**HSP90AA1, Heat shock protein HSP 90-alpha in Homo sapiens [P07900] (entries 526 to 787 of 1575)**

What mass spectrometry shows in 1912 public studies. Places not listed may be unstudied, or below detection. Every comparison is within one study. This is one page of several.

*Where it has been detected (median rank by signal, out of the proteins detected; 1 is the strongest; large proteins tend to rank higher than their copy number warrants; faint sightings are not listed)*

HGEK-16 gingival keratinocytes (Homo sapiens with Aggregatibacter aphrophilus): no. 52 of 3300 (1 study)
NCH82 cells: no. 46 of 2600 (1 study)
premotor cortex: no. 55 of 3700 (1 study)
myoblasts (Homo sapiens with Zika virus): no. 52 of 3300 (1 study)
skin fibroblasts: no. 58 of 4100 (9 studies, middle half 37 to 100)
HGEK-16 gingival keratinocytes: no. 51 of 3100 (1 study)
myoblasts: no. 48 of 2700 (2 studies, 42 to 53)
myospheres: no. 46 of 2500 (1 study)
lung tumor: no. 64 of 4700 (5 studies, 42 to 170)
B cells: no. 50 of 2900 (3 studies, 25 to 140)
iris: no. 49 of 2800 (1 study)
induced regulatory T cells: no. 55 of 3500 (1 study)
NCI-H1650 cells: no. 54 of 3300 (1 study)
HGEK-16 gingival keratinocytes (Homo sapiens with Aggregatibacter actinomycetemcomitans): no. 54 of 3300 (1 study)
osteosarcoma cells: no. 79 of 7100 (1 study)
MDA-MB-436 cells: no. 38 of 1600 (1 study)
dental pulp stem cells: no. 62 of 4400 (1 study)
iPSC-derived microglia: no. 65 of 4800 (4 studies, 34 to 190)
MRC-5 cells: no. 56 of 3500 (3 studies, 7 to 88)
Huh-7 Lunet cells: no. 49 of 2700 (1 study)
HEL cells: no. 70 of 5500 (1 study)
differentiated SH-SY5Y cells: no. 35 of 1300 (1 study)
meibomian gland carcinoma cells: no. 59 of 3800 (1 study)
3D bone model: no. 56 of 3300 (1 study)
dermal lymphatic endothelial cells: no. 66 of 4600 (1 study)
chronic lymphocytic leukemia cells: no. 60 of 3800 (3 studies, 53 to 81)
cardiac microtissue: no. 56 of 3300 (1 study)
A-498 cells: no. 84 of 7400 (1 study)
A2780 cells: no. 84 of 7300 (3 studies, 56 to 140)
OE19 cells: no. 56 of 3200 (1 study)
THP-1 macrophages: no. 68 of 4800 (11 studies, middle half 40 to 110)
cerebellar cortex: no. 34 of 1100 (2 studies, 32 to 36)
NCI-H660 cells: no. 98 of 9500 (1 study)
HFF cells infected with parasites (Toxoplasma gondii with Homo sapiens): no. 64 of 4000 (1 study)
BeWo b30 cells: no. 64 of 4000 (1 study)
temporal cortex: no. 70 of 4800 (2 studies, 62 to 78)
brain: no. 66 of 4300 (6 studies, 30 to 120)
spinal cord: no. 29 of 820 (1 study)
cardiac organoids: no. 74 of 5200 (2 studies, 61 to 88)
bone marrow mesenchymal progenitor cells: no. 61 of 3500 (1 study)
cerebellar white matter: no. 31 of 890 (1 study)
ovarian carcinoma: no. 69 of 4400 (1 study)
intestinal epithelial cell monolayers: no. 77 of 5500 (1 study)
RPMI-8226 cells: no. 73 of 4900 (3 studies, 23 to 110)
Calu-3 cells: no. 90 of 7400 (2 studies, 57 to 120)
HFF-1 cells (Homo sapiens with Monkeypox virus): no. 58 of 3000 (1 study)
mesenchymal stem cells: no. 74 of 4800 (4 studies, 42 to 560)
glioblastoma cells: no. 64 of 3600 (7 studies, 30 to 200)
adipocytes: no. 65 of 3700 (2 studies, 48 to 82)
brown adipocytes: no. 59 of 3100 (1 study)
embryonic stem cells: no. 90 of 7100 (6 studies, 2 to 860)
medulla oblongata: no. 58 of 2900 (1 study)
endometrial organoids: no. 35 of 1100 (1 study)
subplate: no. 31 of 830 (1 study)
RC-K8 cells: no. 96 of 7800 (1 study)
lentoid bodies: no. 100 of 8700 (1 study)
prostate: no. 55 of 2500 (5 studies, 29 to 120)
cerebellum: no. 67 of 3700 (5 studies, 36 to 96)
testicular peritubular cells: no. 56 of 2600 (2 studies, 32 to 79)
white matter: no. 49 of 2000 (6 studies, 26 to 63)
HBLAK cells: no. 54 of 2400 (1 study)
granulosa cells: no. 70 of 4000 (4 studies, 39 to 100)
prostate tumor xenograft: no. 43 of 1500 (1 study)
right atrium: no. 80 of 5200 (2 studies, 61 to 100)
RMG-1 cells: no. 56 of 2500 (1 study)
adipose tissue mast cells: no. 62 of 3000 (1 study)
iPSC-derived cardiomyocytes: no. 78 of 4600 (8 studies, middle half 49 to 100)
cardiac fibroblasts: no. 64 of 3200 (2 studies, 29 to 100)
skin mast cells: no. 62 of 2900 (1 study)
AML cells: no. 89 of 6000 (3 studies, 48 to 180)
pancreatic tumor: no. 100 of 8200 (2 studies, 100 to 110)
iPSC-derived macrophages: no. 78 of 4500 (4 studies, 28 to 210)
epithelium overlying fibroblastic foci: no. 58 of 2500 (1 study)
Caki-2 cells: no. 35 of 910 (1 study)
NCI-H23 cells: no. 90 of 6100 (2 studies, 49 to 130)
pericytes (Homo sapiens with Human immunodeficiency virus 1 with Severe acute respiratory syndrome coronavirus 2): no. 94 of 6500 (1 study)
dermal microvascular endothelial cells: no. 96 of 6700 (2 studies, 74 to 120)
Burkitt lymphoma tumor: no. 82 of 4900 (1 study)
RCC4 cells: no. 94 of 6300 (1 study)
brainstem: no. 75 of 4000 (1 study)
pancreatic ductal adenocarcinoma cells: no. 45 of 1400 (1 study)
left atrium: no. 87 of 5300 (1 study)
jejunal mucosa: no. 96 of 6400 (1 study)
osteoblasts: no. 100 of 7100 (1 study)
striatum: no. 35 of 840 (1 study)
monocyte-derived macrophages: no. 71 of 3400 (11 studies, middle half 32 to 120)
retina: no. 78 of 4100 (2 studies, 42 to 110)
vertebra bone marrow: no. 90 of 5400 (1 study)
MDA-MB-435 cells: no. 55 of 2000 (1 study)
MM.1S cells: no. 90 of 5400 (7 studies, 24 to 180)
CD8+ CAR-T cells: no. 98 of 6400 (1 study)
H226 cells: no. 69 of 3100 (1 study)
H441 cells: no. 110 of 7600 (3 studies, 80 to 180)
BT-20 cells: no. 96 of 6000 (2 studies, 96 to 97)
pancreatic islets: no. 85 of 4700 (3 studies, 30 to 100)
astrocytes (Homo sapiens with Severe acute respiratory syndrome coronavirus 2): no. 93 of 5600 (1 study)
adrenal gland: no. 99 of 6300 (3 studies, 33 to 190)
ABC-1 cells: no. 72 of 3300 (1 study)
1411H cells: no. 57 of 2100 (1 study)
epidermal keratinocytes: no. 68 of 2900 (3 studies, 48 to 75)
diffuse intrinsic pontine glioma cells: no. 64 of 2600 (1 study)
RH36 cells: no. 82 of 4300 (1 study)
giant cell tumor of bone cells: no. 110 of 7000 (1 study)
OV231 cells: no. 110 of 7200 (1 study)
neuroepithelial stem cells: no. 72 of 3200 (1 study)
pelvis bone marrow: no. 94 of 5500 (1 study)
kidney cortex: no. 71 of 3100 (3 studies, 23 to 320)
astrocytes (Homo sapiens with Human immunodeficiency virus 1 with Severe acute respiratory syndrome coronavirus 2): no. 96 of 5600 (1 study)
PEO1 cells: no. 100 of 6300 (1 study)
dermal fibroblasts: no. 94 of 5300 (10 studies, middle half 73 to 130)
tumor interstitial fluid: no. 48 of 1400 (2 studies, 40 to 56)
myotubes: no. 65 of 2500 (3 studies, 37 to 320)
organotypic epidermis: no. 110 of 6700 (1 study)
medial ganglionic eminence: no. 36 of 760 (1 study)
kidney tubules: no. 92 of 5000 (1 study)
OVSAHO cells: no. 93 of 5000 (1 study)
VCaP cells: no. 100 of 6300 (2 studies, 40 to 170)
dorsal subventricular zone: no. 37 of 770 (1 study)
lateral ganglionic eminence: no. 38 of 770 (1 study)
head and neck squamous cell carcinoma tumor: no. 130 of 9200 (1 study)
hepatic progenitor cells: no. 80 of 3400 (1 study)
frontal lobe: no. 75 of 3000 (1 study)
pelvis: no. 100 of 5400 (1 study)
low-density neutrophils: no. 79 of 3200 (1 study)
SK-N-BE(2) cells: no. 110 of 6600 (2 studies, 4 to 220)
SK-N-BE(2)-C cells: no. 97 of 4700 (1 study)
WM989-A6-G3 cells: no. 24 of 280 (1 study)
Flp-In T-REx 293 cells: no. 130 of 8300 (1 study)
ERα-CALUX cells: no. 98 of 4700 (1 study)
hepatocyte spheroids: no. 81 of 3200 (3 studies, 63 to 220)
colorectal adenoma: no. 100 of 5200 (2 studies, 42 to 160)
vertebra: no. 110 of 5700 (1 study)
bone marrow mesenchymal stem cells: no. 92 of 4000 (3 studies, 76 to 430)
pericytes (Homo sapiens with Severe acute respiratory syndrome coronavirus 2): no. 120 of 6500 (1 study)
tonsil: no. 88 of 3600 (2 studies, 53 to 120)
WI-38 cells: no. 75 of 2500 (1 study)
intermediate monocytes: no. 96 of 4100 (1 study)
H1944 cells: no. 78 of 2700 (1 study)
Tig120 fibroblasts: no. 89 of 3500 (1 study)
ReN-derived astrocytes: no. 73 of 2300 (1 study)
visceral adipose tissue: no. 72 of 2300 (3 studies, 56 to 110)
placenta: no. 61 of 1600 (3 studies, 57 to 120)
vertebral bone: no. 29 of 360 (1 study)
adrenal medulla: no. 76 of 2400 (1 study)
trophectoderm stem cells: no. 85 of 3000 (1 study)
foreskin fibroblasts: no. 85 of 3000 (3 studies, 42 to 170)
lung alveoli: no. 64 of 1700 (1 study)
ovary: no. 94 of 3600 (2 studies, 56 to 130)
CHME3 cells: no. 96 of 3800 (1 study)
uterine fluid: no. 77 of 2400 (1 study)
macrophages: no. 94 of 3600 (2 studies, 34 to 160)
DAOY cells: no. 120 of 5900 (2 studies, 28 to 210)
Caki-1 cells: no. 66 of 1700 (2 studies, 17 to 110)
HCA2 fibroblasts: no. 70 of 2000 (1 study)
mitral valve: no. 86 of 3000 (1 study)
placental villi: no. 90 of 3200 (1 study)
monocytes: no. 86 of 2900 (4 studies, 29 to 150)
kidney: no. 83 of 2700 (10 studies, middle half 66 to 190)
infrarenal aorta: no. 77 of 2300 (1 study)
NCI-H292 cells: no. 72 of 2000 (1 study)
CD4+ T cells: no. 83 of 2700 (5 studies, 55 to 470)
alveoli: no. 60 of 1400 (1 study)
placental villi (Homo sapiens with Zika virus): no. 91 of 3200 (1 study)
platelets: no. 90 of 3100 (7 studies, 4 to 160)
neural retina: no. 46 of 810 (1 study)
iPSC-derived astrocytes: no. 140 of 6800 (3 studies, 120 to 250)
fibroblastic foci: no. 74 of 2000 (2 studies, 65 to 83)
bronchoalveolar lavage fluid: no. 71 of 1800 (5 studies, 57 to 150)
articular chondrocytes: no. 110 of 4000 (2 studies, 75 to 140)
coronary artery endothelial cells: no. 94 of 3100 (3 studies, 22 to 250)
SEM cells: no. 150 of 8100 (1 study)
MKN45 cells: no. 85 of 2400 (1 study)
prefrontal cortex: no. 70 of 1600 (3 studies, 24 to 84)
MSTO-211H spheroids: no. 33 of 360 (1 study)
C3A cells: no. 100 of 3400 (1 study)
SNU-475 cells: no. 56 of 1000 (1 study)
cancer-associated fibroblasts: no. 140 of 6700 (2 studies, 80 to 210)
tubulointerstitium: no. 63 of 1300 (1 study)
amygdala: no. 73 of 1700 (1 study)
HSC-6 cells: no. 100 of 3200 (1 study)
HUVEC: no. 140 of 6000 (7 studies, 16 to 230)
oral squamous cell carcinoma: no. 120 of 4600 (1 study)
monocytes (Homo sapiens with Zika virus): no. 95 of 2800 (1 study)
HCT-15 cells: no. 140 of 5900 (2 studies, 2 to 270)
esophagus: no. 94 of 2800 (6 studies, 36 to 280)
nasal mucosa: no. 88 of 2400 (2 studies, 84 to 93)
alveolar type 2 epithelial cells: no. 92 of 2600 (1 study)
MDA-MB-415 cells: no. 120 of 4000 (1 study)
PANC-1 and stellate cell co-culture: no. 85 of 2200 (1 study)
colon mucosa: no. 110 of 3700 (4 studies, 85 to 170)
stratum corneum: no. 110 of 3500 (1 study)
anterior lens capsule: no. 140 of 5500 (1 study)
exocrine pancreas parenchyma: no. 91 of 2500 (1 study)
pericytes: no. 150 of 6500 (1 study)
oral squamous cell carcinoma tissue: no. 76 of 1700 (1 study)
menstrual blood-derived mesenchymal stem cells: no. 66 of 1300 (1 study)
mesangial cells: no. 150 of 6800 (1 study)
HFE145 cells: no. 91 of 2400 (1 study)
liver: no. 130 of 4700 (21 studies, middle half 95 to 180)
KURAMOCHI cells: no. 140 of 5100 (1 study)
olfactory mucosa: no. 110 of 3300 (1 study)
adipose-derived stem cells: no. 110 of 3100 (1 study)
skeletal muscle myotubes: no. 110 of 3400 (2 studies, 45 to 180)
mature scar: no. 74 of 1400 (1 study)
distal colon: no. 78 of 1600 (1 study)
adipose-derived mesenchymal stromal cells: no. 15 of 57 (1 study)
lung: no. 110 of 2900 (10 studies, middle half 93 to 140)
urinary bladder: no. 110 of 3100 (2 studies, 83 to 140)
aortic endothelial cells: no. 160 of 6100 (2 studies, 99 to 220)
NUGC-4 cells: no. 98 of 2300 (1 study)
ileal surface epithelium: no. 66 of 1100 (1 study)
subcutaneous adipose tissue: no. 110 of 3100 (4 studies, 66 to 300)
thrombus: no. 86 of 1800 (2 studies, 64 to 110)
cytotrophoblast progenitor cells: no. 110 of 2900 (1 study)
hepatocyte-like cells: no. 120 of 3300 (1 study)
HK-2 cells: no. 140 of 4600 (2 studies, 110 to 170)
blood platelets: no. 90 of 1900 (3 studies, 85 to 170)
iPSC-derived skeletal muscle cells: no. 70 of 1200 (1 study)
proximal colon: no. 81 of 1600 (1 study)
brain endothelial cells: no. 190 of 8500 (1 study)
thyroid: no. 91 of 1900 (3 studies, 55 to 350)
tear fluid and conjunctival cells: no. 69 of 1100 (1 study)
lung adenocarcinoma cells: no. 160 of 5600 (3 studies, 45 to 480)
colon: no. 120 of 3500 (10 studies, middle half 92 to 170)
neutrophils: no. 120 of 3100 (4 studies, 52 to 140)
RT-112 cells: no. 110 of 2600 (2 studies, 10 to 200)
white blood cells: no. 98 of 2100 (2 studies, 75 to 120)
melanoma: no. 180 of 7300 (3 studies, 23 to 210)
3D intestinal model: no. 70 of 1100 (1 study)
pancreatic stroma: no. 96 of 2000 (1 study)
craniopharyngioma: no. 130 of 3600 (1 study)
ileum: no. 130 of 3500 (1 study)
JJN-3 cells: no. 200 of 8400 (1 study)
bone marrow mesenchymal stromal cells: no. 150 of 4800 (2 studies, 100 to 200)
kidney endothelial cells: no. 200 of 8500 (1 study)
liver spheroids: no. 130 of 3700 (2 studies, 69 to 200)
epidermis of skin equivalent: no. 130 of 3700 (1 study)
spleen: no. 130 of 3200 (1 study)
chorionic villi: no. 75 of 1100 (2 studies, 30 to 120)
jejunal enterocytes: no. 180 of 6200 (1 study)
breast lobules: no. 67 of 900 (1 study)
mural thrombus: no. 93 of 1700 (1 study)
duodenum: no. 82 of 1300 (2 studies, 72 to 91)
lung endothelial cells: no. 210 of 8500 (1 study)
thoracic aorta: no. 190 of 6800 (1 study)
seminal vesicle: no. 98 of 1800 (1 study)
cardiac endothelial cells: no. 210 of 8400 (1 study)
prostate cancer organoids: no. 200 of 7100 (1 study)
endometrial stromal cells: no. 83 of 1300 (1 study)
thyroid gland: no. 150 of 4000 (3 studies, 92 to 260)
circulating osteoprogenitor cells: no. 130 of 2900 (1 study)
peripheral blood mononuclear cells: no. 180 of 5900 (5 studies, 22 to 300)
semen: no. 84 of 1300 (2 studies, 52 to 120)
gingival epithelial cells: no. 80 of 1100 (1 study)
3D intestinal model (Homo sapiens with Entamoeba histolytica): no. 84 of 1200 (1 study)
epidermis: no. 92 of 1400 (4 studies, 50 to 140)
NCI-H929 cells: no. 220 of 8500 (1 study)
bile duct: no. 130 of 2800 (2 studies, 120 to 140)
aortic smooth muscle cells: no. 180 of 5300 (1 study)
CuFi-5 cells: no. 150 of 3700 (1 study)
lens: no. 72 of 880 (2 studies, 55 to 90)
intestinal organoid monolayers (Homo sapiens with microbial community): no. 200 of 6300 (1 study)